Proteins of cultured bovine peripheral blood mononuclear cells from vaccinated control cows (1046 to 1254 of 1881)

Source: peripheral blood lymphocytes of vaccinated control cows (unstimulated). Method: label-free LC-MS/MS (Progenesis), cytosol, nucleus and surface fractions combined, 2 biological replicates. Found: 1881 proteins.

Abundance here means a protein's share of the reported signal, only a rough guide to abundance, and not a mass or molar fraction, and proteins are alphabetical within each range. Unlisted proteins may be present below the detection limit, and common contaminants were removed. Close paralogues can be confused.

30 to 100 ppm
Gene name,Protein
A1L568_BOVIN,
A1L575_BOVIN,
A2MG_BOVIN,UniProtKB/Swiss-Prot
A2VE06_BOVIN,
A4FUG5_BOVIN,
A4FUZ2_BOVIN,
A4IFE6_BOVIN,
A4IFU2_BOVIN,
A5D7C8_BOVIN,
A5D7T5_BOVIN,
A5D9B4_BOVIN,
A5D9F7_BOVIN,
A6H788_BOVIN,
A6QL97_BOVIN,
A6QLA8_BOVIN,
A6QLB2_BOVIN,
A6QPH6_BOVIN,
A6QQ36_BOVIN,
A6QQN4_BOVIN,
A6QQT4_BOVIN,
A6QQW3_BOVIN,
A6QR01_BOVIN,
A7E3S8_BOVIN,
A7MB38_BOVIN,
A7MB41_BOVIN,
A7Z055_BOVIN,
ACADM,"Medium-chain specific acyl-CoA dehydrogenase, mitochondrial"
ADAR,HGNC Symbol
ALDH16A1,EntrezGene
AP1M1,AP-1 complex subunit mu-1
AP2M1_BOVIN,UniProtKB/Swiss-Prot
ARHGAP4,EntrezGene
ASGL1_BOVIN,UniProtKB/Swiss-Prot
B2M,Beta-2-microglobulin
B2M0T2_BOVIN,
BAG5_BOVIN,UniProtKB/Swiss-Prot
CAD,HGNC Symbol
CAPRIN1,Caprin-1
CBX3,EntrezGene
CDC5L_BOVIN,UniProtKB/Swiss-Prot
CNOT1,HGNC Symbol
CTSZ,Cathepsin Z
CWF19L1,HGNC Symbol
DCTN1,EntrezGene
DCTN2_BOVIN,UniProtKB/Swiss-Prot
DDI2,HGNC Symbol
DERA,Deoxyribose-phosphate aldolase
DJB11_BOVIN,UniProtKB/Swiss-Prot
DLAT,Dihydrolipoyllysine-residue acetyltransferase component of pyruvate dehydrogenase complex
DNM1L,Dynamin-1-like protein
DOCK10,HGNC Symbol
E1B884_BOVIN,
E1BFG0_BOVIN,
E1BFX5_BOVIN,
E1BG13_BOVIN,
E1BGH0_BOVIN,
E1BJD2_BOVIN,
E1BKZ1_BOVIN,
ECHM_BOVIN,UniProtKB/Swiss-Prot
EIF2S2,EntrezGene
EIF3I,Eukaryotic translation initiation factor 3 subunit I
EML2,HGNC Symbol
ENPP1,HGNC Symbol
ENSBTAP00000000027,
ENSBTAP00000002342,
ENSBTAP00000019785,
ENSBTAP00000020608,
ENSBTAP00000032626,
ENSBTAP00000045456,
ENSBTAP00000049149,
ENSBTAP00000052397,
EPB41,EntrezGene
ETFD_BOVIN,UniProtKB/Swiss-Prot
EVL,HGNC Symbol
F1MGC3_BOVIN,
F1MSF1_BOVIN,
F1MY01_BOVIN,
F1N2J9_BOVIN,
F1N4Q2_BOVIN,
FAM98B,HGNC Symbol
FCGR2_BOVIN,UniProtKB/Swiss-Prot
FEN1,Flap endonuclease 1
FLOT2_BOVIN,UniProtKB/Swiss-Prot
GBA,EntrezGene
GFPT1,EntrezGene
GLPK_BOVIN,UniProtKB/Swiss-Prot
GLRX3,EntrezGene
GMPS,HGNC Symbol
GOT1,"Aspartate aminotransferase, cytoplasmic"
GRK2,Beta-adrenergic receptor kinase 1
HADH,EntrezGene
HDAC1,Histone deacetylase 1
IF5A1_BOVIN,UniProtKB/Swiss-Prot
IL16_BOVIN,UniProtKB/Swiss-Prot
INPP1,Inositol polyphosphate 1-phosphatase
INPP5B,HGNC Symbol
IPO9,EntrezGene
ISG20,HGNC Symbol
ITGA2,EntrezGene
KIF13B,HGNC Symbol
KTN1,EntrezGene
L1CAM,HGNC Symbol
LACTB_BOVIN,UniProtKB/Swiss-Prot
LIPA,EntrezGene
LOC509513,EntrezGene
LONP1,EntrezGene
LUC7L3,Luc7-like protein 3
MK01_BOVIN,UniProtKB/Swiss-Prot
MOB1B,HGNC Symbol
MOGS,HGNC Symbol
MRTO4,mRNA turnover protein 4 homolog
MSH2_BOVIN,UniProtKB/Swiss-Prot
MTCH2,Mitochondrial carrier homolog 2
MYO18A,HGNC Symbol
NAA15,HGNC Symbol
NASP_BOVIN,UniProtKB/Swiss-Prot
NAT10,EntrezGene
NCKAP1L,EntrezGene
NDUA8_BOVIN,UniProtKB/Swiss-Prot
NDUC2_BOVIN,UniProtKB/Swiss-Prot
NDUS2_BOVIN,UniProtKB/Swiss-Prot
NMRL1_BOVIN,UniProtKB/Swiss-Prot
NUDC_BOVIN,UniProtKB/Swiss-Prot
NUP93,Nuclear pore complex protein Nup93
OARD1,ADP-ribose glycohydrolase OARD1
OAS1,EntrezGene
P2RY8,HGNC Symbol
PDCD11,EntrezGene
PDHA1,"Pyruvate dehydrogenase E1 component subunit alpha, somatic form, mitochondrial"
PGLS,EntrezGene
PIPNA_BOVIN,UniProtKB/Swiss-Prot
PLD4,HGNC Symbol
PLEK,HGNC Symbol
PPM1G,Protein phosphatase 1G
PPP1CA,Serine/threonine-protein phosphatase PP1-alpha catalytic subunit
PPP1CB,Serine/threonine-protein phosphatase PP1-beta catalytic subunit
PPP2R2B,Serine/threonine-protein phosphatase 2A 55 kDa regulatory subunit B beta isoform
PPP6R1,EntrezGene
PRDX4,Peroxiredoxin-4
PREB,EntrezGene
PRMT5,EntrezGene
PRP4B_BOVIN,UniProtKB/Swiss-Prot
PRP4_BOVIN,UniProtKB/Swiss-Prot
PSA5_BOVIN,UniProtKB/Swiss-Prot
PSB8_BOVIN,UniProtKB/Swiss-Prot
PSMA3,Proteasome subunit alpha type-3
PSMB10,Proteasome subunit beta type-10
PSME3,HGNC Symbol
PTBP3,HGNC Symbol
PTRH2,"Peptidyl-tRNA hydrolase 2, mitochondrial"
Q08DG9_BOVIN,
Q08E34_BOVIN,
Q0IIA3_BOVIN,
Q0P5I4_BOVIN,
Q0VCK1_BOVIN,
Q17R04_BOVIN,
Q1JQ95_BOVIN,
Q1LZF6_BOVIN,
Q1RMX7_BOVIN,
Q24K14_BOVIN,
Q29RN2_BOVIN,
Q3SYT5_BOVIN,
Q3T0G3_BOVIN,
Q3ZC83_BOVIN,
Q3ZCE2_BOVIN,
Q3ZCM0_BOVIN,
Q58DR1_BOVIN,
Q5EA32_BOVIN,
Q673L2_BOVIN,
RAB8A,Ras-related protein Rab-8A
RIDA,2-iminobutanoate/2-iminopropanoate deaminase
RPF2,EntrezGene
RPL19,Large ribosomal subunit protein eL19
RPS10,Small ribosomal subunit protein eS10
RPS23,Small ribosomal subunit protein uS12
RPS6KA3,EntrezGene
RSU1_BOVIN,UniProtKB/Swiss-Prot
SC23B_BOVIN,UniProtKB/Swiss-Prot
SCLY_BOVIN,UniProtKB/Swiss-Prot
SEC24C,HGNC Symbol
SFXN3_BOVIN,UniProtKB/Swiss-Prot
SLC25A24,Mitochondrial adenyl nucleotide antiporter SLC25A24
SMARCB1,SWI/SNF-related matrix-associated actin-dependent regulator of chromatin subfamily B member 1
SNRNP70,U1 small nuclear ribonucleoprotein 70 kDa
SNX2,EntrezGene
SPTBN2,HGNC Symbol
SPTLC1,Serine palmitoyltransferase 1
SRP54,Signal recognition particle subunit SRP54
SRSF3,Serine/arginine-rich splicing factor 3
STAT5A,EntrezGene
STK10,HGNC Symbol
SUPT6H,HGNC Symbol
TCTP_BOVIN,UniProtKB/Swiss-Prot
THOC5,EntrezGene
TM9S4_BOVIN,UniProtKB/Swiss-Prot
TMED5,Transmembrane emp24 domain-containing protein 5
TNFAIP8L2,Tumor necrosis factor alpha-induced protein 8-like protein 2
TOMM40,Mitochondrial import receptor subunit TOM40 homolog
TSN_BOVIN,UniProtKB/Swiss-Prot
U2SURP,HGNC Symbol
UBE2K_BOVIN,UniProtKB/Swiss-Prot
UBTF,HGNC Symbol
UMPS,EntrezGene
UPF1,HGNC Symbol
USP14,Ubiquitin carboxyl-terminal hydrolase 14
VAPA,Vesicle-associated membrane protein-associated protein A
VAS1_BOVIN,UniProtKB/Swiss-Prot
VNN2,EntrezGene
XAB2,EntrezGene